== Histone-like transcription factor (CBF/NF-Y) (RHTO_05000), Rhodotorula toruloides [M7X3Z9] ==

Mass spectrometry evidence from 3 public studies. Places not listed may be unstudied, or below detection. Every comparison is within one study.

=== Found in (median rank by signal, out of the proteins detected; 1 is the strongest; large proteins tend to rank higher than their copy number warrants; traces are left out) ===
* cultured cells: rank 1800 of 2800 (3 studies, 820 to 1800)

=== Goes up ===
* Rhodotorula toruloides cells grown on xylose in batch bioreactors; 120 h stationary phase vs 48 h exponential phase: 2.5× (n=3)
* Rhodotorula toruloides cells grown on xylose in batch bioreactors; 168 h late stationary phase vs 48 h exponential phase: 2.7× (n=3)